## TMEM139 Transmembrane protein 139, Homo sapiens

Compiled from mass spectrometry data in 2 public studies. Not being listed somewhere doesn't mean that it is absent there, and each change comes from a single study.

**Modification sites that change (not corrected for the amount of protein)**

* S146 phosphorylation (Q8IV31): 10% serum (10 min) vs untreated [human DLD-1 cells]: 3.9-fold higher (n=4)
* S146 phosphorylation (Q8IV31): 10% serum (10 min) vs untreated [human HaCaT cells]: 18-fold higher (n=4)
* S146 phosphorylation (Q8IV31): 10% serum (10 min) vs untreated [human HepG2 cells]: 7.5-fold higher (n=4)
* S146 phosphorylation (Q8IV31): 10% serum (10 min) vs untreated [human ML-1 cells]: 3.2-fold higher (n=4)
* S155 phosphorylation (Q8IV31): 10% serum (10 min) vs untreated [human DLD-1 cells]: 2.8-fold lower (n=4)
* S155 phosphorylation (Q8IV31): 10% serum (10 min) vs untreated [human HaCaT cells]: 10-fold lower (n=4)
* S155 phosphorylation (Q8IV31): 10% serum (10 min) vs untreated [human HepG2 cells]: 2.2-fold lower (n=4)
* S155 phosphorylation (Q8IV31): 10% serum (10 min) vs untreated [human ML-1 cells]: 10-fold lower (n=4)
* S155 phosphorylation (Q8IV31): LB-100 (4 µM, 12 h) vs untreated [human SW-480 colorectal adenocarcinoma cells]: 1.5-fold lower (n=4)